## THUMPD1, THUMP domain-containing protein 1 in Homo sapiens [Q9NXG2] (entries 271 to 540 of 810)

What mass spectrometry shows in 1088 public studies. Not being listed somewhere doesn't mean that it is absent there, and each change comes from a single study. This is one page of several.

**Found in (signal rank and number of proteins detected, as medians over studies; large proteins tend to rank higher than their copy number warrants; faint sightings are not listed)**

foreskin fibroblasts: #2000 of 7200 (1 study)
HFFF2 cells: #1900 of 6700 (1 study)
HCC1937 cells: #1500 of 4100 (1 study)
cancer cell lines: #1900 of 6900 (2 studies, 1800 to 2100)
HAP1 cells: #1900 of 7100 (11 studies, middle half 1500 to 2500)
HPB-ALL cells: #1300 of 3200 (1 study)
uterine fluid: #1100 of 2400 (1 study)
ventricular zone: #1200 of 2600 (1 study)
AGS cells: #1700 of 5300 (3 studies, 1600 to 1900)
HFFF-TERT fibroblasts (Homo sapiens with human cytomegalovirus): #1800 of 5800 (1 study)
intrahepatic cholangiocarcinoma cell lines: #1200 of 2700 (1 study)
lung adenocarcinoma cells: #2000 of 7100 (2 studies, 1100 to 2800)
iPSC-derived cardiomyocyte differentiation culture: #1500 of 4400 (1 study)
honeycomb cyst airway: #1400 of 3500 (1 study)
ACHN cells: #1400 of 3400 (1 study)
NCI-H2030 cells: #1700 of 5600 (2 studies, 1700 to 1800)
synovial fibroblasts: #1800 of 6000 (1 study)
podocytes: #1300 of 2900 (1 study)
SUP-T1 cells: #1200 of 2700 (2 studies, 1100 to 1300)
glioblastoma cells: #2000 of 7200 (3 studies, 890 to 2600)
SCaBER cells: #1700 of 5400 (1 study)
A549-ACE2 cells: #1800 of 5700 (3 studies, 1500 to 2400)
tumor interstitial fluid: #1100 of 2200 (1 study)
diffuse intrinsic pontine glioma cells: #1400 of 3800 (1 study)
prostate cancer organoids: #2000 of 7100 (1 study)
HFFF-TERT fibroblasts (Homo sapiens with Vaccinia virus): #2000 of 6900 (2 studies, 1800 to 2200)
BPH1 cells: #940 of 1600 (1 study)
A549-ACE2 cells (Homo sapiens with Severe acute respiratory syndrome coronavirus 2): #1800 of 5700 (3 studies, 1400 to 2200)
bone marrow mesenchymal progenitor cells: #1400 of 3500 (1 study)
lung: #1600 of 4700 (7 studies, 1100 to 2400)
LNCaP cells: #1700 of 5000 (8 studies, middle half 1100 to 1900)
placenta barrier model: #2000 of 7000 (1 study)
exocrine pancreas: #1800 of 5800 (2 studies, 1200 to 2400)
THP-1 cells: #1700 of 5100 (15 studies, middle half 1300 to 1800)
MDA-MB-415 cells: #1500 of 4000 (1 study)
MNT-1 cells: #1800 of 5800 (2 studies, 1100 to 2500)
HEK293T cells: #1800 of 5600 (39 studies, middle half 1400 to 2300)
lung tumor: #1800 of 5700 (4 studies, 1700 to 2000)
Capan-2 cells: #1700 of 4900 (1 study)
HFFF2 cells (Homo sapiens with Human betaherpesvirus 5): #2000 of 6800 (1 study)
cortical plate: #1200 of 2600 (1 study)
HFFF-TERT fibroblasts: #2000 of 6900 (2 studies, 1900 to 2200)
LS174T cells: #1700 of 4700 (2 studies, 1500 to 1800)
iPSC-derived endothelial cells: #2000 of 6700 (1 study)
liver endothelial cells: #2300 of 8400 (1 study)
LPS141 cells: #2000 of 6600 (1 study)
GAMG cells: #2000 of 7000 (2 studies, 1700 to 2400)
pancreatic cancer cells: #2100 of 7000 (2 studies, 1400 to 2700)
differentiated neural progenitor cells: #1900 of 5900 (1 study)
HEK293 cells: #2000 of 6400 (41 studies, middle half 1800 to 2600)
WM-266-4 cells: #1200 of 2500 (1 study)
CD34+ bone marrow cells: #1600 of 4100 (1 study)
pancreatic islets: #1700 of 4700 (3 studies, 1400 to 2500)
MM6 cells: #1900 of 5900 (1 study)
Mono-Mac-6 cells: #1900 of 6000 (1 study)
Caco-2 cells: #1800 of 5200 (5 studies, 820 to 2200)
neuroblastoma cells: #1500 of 3800 (1 study)
NB4 cells: #1800 of 4900 (2 studies, 1600 to 1900)
endometrium: #1600 of 4000 (1 study)
RS4;11 cells: #1900 of 5800 (1 study)
A673 cells: #1900 of 5900 (2 studies, 1800 to 2100)
SQ20B cells: #1400 of 3200 (1 study)
MEG-01 cells: #2200 of 7300 (2 studies, 920 to 3400)
DLD-1 cells: #1600 of 4200 (8 studies, middle half 1400 to 1800)
cultured cancer cells: #2300 of 8300 (1 study)
A549 cells (Homo sapiens with Human adenovirus C serotype 5): #1900 of 5600 (1 study)
dental pulp stem cells: #1700 of 4400 (1 study)
umbilical cord blood: #1200 of 2200 (1 study)
SK-N-SH cells (Homo sapiens with Severe acute respiratory syndrome coronavirus 2): #1800 of 4600 (1 study)
D283 Med cells: #2500 of 9600 (1 study)
coronary artery endothelial cells: #1800 of 4700 (3 studies, 1700 to 2400)
92-1 cells: #1400 of 2900 (1 study)
KARPAS-45 cells: #1500 of 3400 (1 study)
PC-3 cells: #2100 of 6600 (8 studies, middle half 1700 to 2400)
T-ALL cells: #2200 of 7500 (1 study)
brain endothelial cells: #2400 of 8500 (1 study)
iPSC-derived astrocytes: #2200 of 6900 (2 studies, 1500 to 2900)
bone marrow mesenchymal stromal cells: #1800 of 4800 (2 studies)
THP-1 macrophages: #1900 of 5200 (6 studies, 1500 to 2100)
HT-1080 cells: #1800 of 5000 (5 studies, 1100 to 2500)
jejunal enteroids: #2100 of 6700 (1 study)
143B cells: #1800 of 4500 (1 study)
H1944 cells: #1300 of 2700 (1 study)
QH cells: #1600 of 3500 (1 study)
ML-2 cells: #2000 of 5800 (1 study)
astrocytes (Homo sapiens with Human immunodeficiency virus 1 with Severe acute respiratory syndrome coronavirus 2): #2000 of 5600 (1 study)
AsPC-1 cells: #1700 of 4000 (3 studies, 1200 to 1700)
SUIT-2.028 cells: #1100 of 1700 (1 study)
A375 cells: #2000 of 6000 (13 studies, middle half 1800 to 2300)
UPMM2 cells: #1400 of 3000 (1 study)
RD cells: #2300 of 7700 (2 studies, 2100 to 2600)
iPSC-derived neurons: #2200 of 6800 (6 studies, 1300 to 3700)
Caco-2 cells (Homo sapiens with Severe acute respiratory syndrome coronavirus 2): #1900 of 5100 (4 studies, 1300 to 2100)
SCC-25 cells: #1500 of 3300 (1 study)
MCF10A cells: #2000 of 6000 (8 studies, middle half 1700 to 2500)
KYSE-270 cells: #2400 of 8300 (1 study)
CD8+ CAR-T cells: #2100 of 6400 (1 study)
T-REx-293 cells: #2200 of 7100 (2 studies, 2000 to 2500)
iPSC-derived midbrain dopaminergic neurons: #2200 of 6800 (2 studies, 2100 to 2300)
nasal epithelium ALI culture: #1800 of 4300 (1 study)
cerebellar cortex: #1000 of 1500 (1 study)
ChiPS4 cells: #1700 of 3900 (1 study)
mitral valve: #1500 of 3000 (1 study)
H441 cells: #2400 of 7700 (2 studies, 2200 to 2600)
peripheral blood AML blasts: #2000 of 5500 (1 study)
teratoma: #1600 of 3400 (1 study)
nasal epithelium ALI culture (Homo sapiens with Severe acute respiratory syndrome coronavirus 2): #1800 of 4300 (1 study)
HUVEC: #2200 of 6500 (5 studies, 1600 to 2600)
P12-ICHIKAWA cells: #1600 of 3300 (1 study)
kidney cortex: #1900 of 4600 (2 studies, 1700 to 2000)
bronchial epithelial cells: #1600 of 3600 (2 studies, 830 to 2400)
hESC-derived organoids: #2300 of 7200 (1 study)
intestine: #1300 of 2400 (2 studies, 1300 to 1400)
aortic endothelial cells: #2100 of 6100 (2 studies, 1900 to 2400)
SW480 cells: #2300 of 6900 (7 studies, 1300 to 4700)
MDA-MB-468 cells: #2100 of 6200 (4 studies, 1600 to 2300)
SKM-1 cells: #2100 of 6000 (1 study)
lung endothelial cells: #2500 of 8500 (1 study)
HPNE cells: #1900 of 4900 (1 study)
Caki-1 cells: #1600 of 3400 (1 study)
astrocytes (Homo sapiens with Severe acute respiratory syndrome coronavirus 2): #2100 of 5600 (1 study)
Kasumi-1 cells: #1800 of 4200 (3 studies, 900 to 2800)
AC16 cells: #2200 of 6500 (2 studies, 1800 to 2600)
A431 cells: #2200 of 6200 (4 studies, 1000 to 4900)
VL-17A cells: #2200 of 6100 (1 study)
small airway: #1400 of 2600 (1 study)
kidney endothelial cells: #2500 of 8500 (1 study)
hepatocyte-like cells: #1600 of 3300 (1 study)
HPAF-II cells: #1700 of 3800 (2 studies, 1600 to 1800)
RC-K8 cells: #2400 of 7800 (1 study)
OVCAR-8 cells: #2200 of 6300 (2 studies, 2100 to 2300)
gingival fibroblasts (Homo sapiens with Human alphaherpesvirus 1): #2000 of 5200 (1 study)
SaOS-2 cells: #2000 of 5400 (2 studies, 1900 to 2200)
CCRF-CEM cells: #1700 of 3600 (1 study)
white matter: #2300 of 6900 (1 study)
mesenchymal stem cells: #2300 of 6900 (2 studies, 1900 to 2700)
urinary bladder: #1900 of 4600 (1 study)
MDA-MB-231 cells: #1900 of 4900 (29 studies, middle half 1700 to 2200)
umbilical vein endothelial cells: #2000 of 5400 (5 studies, 1300 to 3600)
LOUCY cells: #1700 of 3600 (1 study)
KM12 cells: #2100 of 5500 (2 studies, 1100 to 3000)
fibroblasts: #2300 of 6800 (5 studies, 930 to 3100)
hepatic progenitor cells: #1600 of 3400 (1 study)
blood outgrowth endothelial cells: #2500 of 8300 (1 study)
BT-20 cells: #2200 of 6000 (2 studies, 2100 to 2300)
BxPC-3 cells: #1600 of 3400 (2 studies)
MO3.13 cells: #1400 of 2600 (2 studies, 1100 to 1700)
frontal lobe: #1500 of 3000 (1 study)
Caki-2 cells: #1600 of 3300 (1 study)
bone marrow stromal stem cells: #1700 of 3700 (1 study)
MDA-MB-435 cells: #1300 of 2000 (1 study)
HMEC-1 cells: #1600 of 3300 (1 study)
cardiac endothelial cells: #2600 of 8400 (1 study)
THP-1 cells (Homo sapiens with Semliki Forest virus): #2000 of 4900 (1 study)
Flp-In T-REx 293 cells: #2600 of 8300 (1 study)
HSB-2 cells: #1600 of 3300 (1 study)
pancreatic stellate cells: #1800 of 4200 (1 study)
organotypic epidermis: #2300 of 6700 (1 study)
MKN cells: #1300 of 2200 (1 study)
UMRC-2 cells: #1400 of 2400 (1 study)
dermal microvascular endothelial cells: #2300 of 6700 (2 studies, 1500 to 3200)
cultured breast cell line: #2400 of 6900 (1 study)
jejunal enterocytes: #2300 of 6200 (1 study)
SiHa cells (Homo sapiens with Human papillomavirus type 16): #1800 of 3900 (1 study)
dermis: #1400 of 2500 (2 studies, 1000 to 1900)
HBEC3-KT cells: #2000 of 4600 (1 study)
induced neurons: #2500 of 7600 (3 studies, 1800 to 2900)
1BR3-hTERT cells: #2500 of 7400 (1 study)
colorectal tumor: #2100 of 5100 (4 studies, 1600 to 2200)
SK-MEL-147 cells: #2600 of 8000 (1 study)
SCC13 cells: #1900 of 4400 (1 study)
NCI-H1975 cells: #2200 of 5500 (2 studies, 2000 to 2300)
OCI-AML2 cells: #2100 of 5200 (2 studies, 1900 to 2400)
tumor pericytes: #2200 of 5600 (1 study)
ascending colon: #1400 of 2300 (1 study)
DKFZ-BT40 cells: #2200 of 5600 (1 study)
skin-derived mast cells: #1900 of 4100 (1 study)
Flp-In 293 cells: #2600 of 7700 (1 study)
epithelial cells: #1600 of 2900 (1 study)
Huh7 cells (Homo sapiens with SARS coronavirus): #2400 of 6500 (1 study)
H226 cells: #1700 of 3100 (1 study)
ECRF24 cells: #1700 of 3300 (1 study)
internal thoracic artery endothelial cells: #1600 of 3000 (1 study)
ALL-SIL cells: #1700 of 3300 (1 study)
epithelium overlying fibroblastic foci: #1500 of 2500 (1 study)
endothelial colony forming cells: #2700 of 8300 (1 study)
jejunal mucosa: #2400 of 6400 (1 study)
astrocytes: #2200 of 5600 (1 study)
iPSC-derived podocytes: #1700 of 3400 (1 study)
adrenal gland: #2500 of 6900 (2 studies, 1600 to 3400)
HEK293T cells (Homo sapiens with Severe acute respiratory syndrome coronavirus 2): #2200 of 5200 (1 study)
MOLT-16 cells: #1700 of 3400 (1 study)
SEM cells: #2700 of 8100 (1 study)
KGN cells: #1900 of 4100 (3 studies, 1700 to 2200)
colon mucosa: #2000 of 4200 (3 studies, 1800 to 2100)
liver spheroids: #2300 of 5900 (1 study)
breast: #2500 of 6600 (2 studies, 1100 to 3800)
thyroid gland: #1900 of 4000 (3 studies, 870 to 2800)
SK-MEL-2 cells: #2500 of 6600 (1 study)
kidney: #1900 of 3900 (5 studies, 1500 to 2500)
LM3 cells: #2200 of 5300 (1 study)
craniopharyngioma: #1800 of 3600 (1 study)
PL-21 cells: #2300 of 5700 (1 study)
HEK293A cells: #2000 of 4400 (1 study)
MIA PaCa-2 cells: #2400 of 6100 (8 studies, middle half 2000 to 2600)
RPE1 cells: #2200 of 5100 (2 studies, 1900 to 2500)
Huh7 cells: #2600 of 7400 (9 studies, middle half 2400 to 3600)
placenta: #1400 of 2100 (2 studies, 1100 to 1700)
PANC-1 and stellate cell co-culture: #1400 of 2000 (1 study)
H1975 cells: #1700 of 3000 (1 study)
colon: #2000 of 4400 (5 studies, 1500 to 2400)
C1R cells: #1500 of 2200 (1 study)
MV4-11 cells: #2500 of 6300 (6 studies, 1900 to 3100)
NCI-H660 cells: #3000 of 9500 (1 study)
keratinocytes: #2000 of 4100 (4 studies, 1400 to 2900)
iPS cells: #1900 of 3800 (4 studies, 1500 to 2200)
skin: #2000 of 4200 (6 studies, 1300 to 2300)
BLM cells: #2800 of 7700 (1 study)
cancer-associated fibroblasts: #2600 of 6700 (2 studies, 2400 to 2700)
A1847 cells: #2100 of 4400 (1 study)
bronchial epithelial cells (Homo sapiens with Severe acute respiratory syndrome coronavirus 2): #2300 of 5400 (1 study)
RPTEC/TERT1 cells: #1800 of 3300 (2 studies, 1500 to 2100)
MRC-5 cells: #2200 of 4700 (2 studies, 1800 to 2600)
cortical organoids: #2200 of 4900 (4 studies, 1500 to 2600)
PEER cells: #1800 of 3400 (1 study)
IMR-90 cells: #2700 of 7500 (1 study)
SIG-M5 cells: #2400 of 5800 (1 study)
hippocampal graft (Homo sapiens with Mus musculus): #2800 of 7600 (1 study)
A2780 cells: #2700 of 7300 (3 studies, 1700 to 3000)
Panc-1 cells: #2500 of 6200 (6 studies, 1400 to 3000)
colorectal adenoma: #2300 of 5200 (2 studies, 1100 to 3400)
MAST109 cells: #3000 of 8700 (1 study)
HUVEC-CS cells: #2500 of 5900 (1 study)
cerebral cortex: #2400 of 5600 (3 studies, 2200 to 3200)
dorsolateral prefrontal cortex: #1700 of 2800 (1 study)
SNU-387 cells: #2500 of 6300 (2 studies, 2300 to 2800)
3D bone model: #1800 of 3300 (1 study)
TT cells: #2900 of 8100 (1 study)
spleen: #1800 of 3200 (1 study)
nasal mucosa: #2000 of 4000 (1 study)
anterior lens capsule: #2400 of 5500 (1 study)
SCC61 cells: #1800 of 3300 (1 study)
thoracic aorta: #2600 of 6800 (1 study)
H4 neuroglioma cells: #1900 of 3500 (1 study)
Expi293F cells: #1900 of 3400 (1 study)
HEK293 Flp-In cells: #3000 of 8400 (1 study)
bone marrow leukemic blasts: #1500 of 2200 (1 study)
stem cell-derived islets: #2200 of 4700 (1 study)
MCF7-TR cells: #1800 of 3100 (1 study)
OCI-AML5 cells: #2500 of 5900 (1 study)
monocytes: #1900 of 3400 (2 studies, 1800 to 2000)
MOLM-13 cells: #2500 of 5800 (3 studies, 1400 to 2600)
pheochromocytoma cells: #2000 of 3600 (1 study)
liver: #2300 of 4900 (14 studies, middle half 2000 to 3100)
dermal fibroblasts: #2500 of 5800 (6 studies, 790 to 3300)
proximal tubular epithelial cells: #2600 of 6400 (1 study)
MelJuSo cells: #2300 of 5000 (2 studies, 2200 to 2500)
cartilage chondrocytes: #1800 of 3100 (1 study)
MRC-5 cells (Homo sapiens with Simian adenovirus Y25 with Severe acute respiratory syndrome coronavirus 2): #2500 of 5900 (1 study)
myotubes: #1900 of 3500 (2 studies, 1500 to 2400)
choroid plexus organoids: #2600 of 6300 (1 study)
meibomian gland carcinoma cells: #2000 of 3800 (1 study)
BE(2)-C cells: #2800 of 7400 (1 study)
high-grade glioma: #1600 of 2300 (1 study)
PL45 cells: #1700 of 2500 (1 study)
skin fibroblasts: #2200 of 4300 (8 studies, middle half 1800 to 2400)
transplanted colon organoids: #2300 of 4700 (1 study)
HGEK-16 gingival keratinocytes (Homo sapiens with Aggregatibacter actinomycetemcomitans): #1900 of 3300 (1 study)
SK-N-BE(2) cells (Homo sapiens with Human alphaherpesvirus 3): #2500 of 5600 (1 study)
OCI-AML3 cells: #2200 of 4300 (3 studies, 1400 to 2200)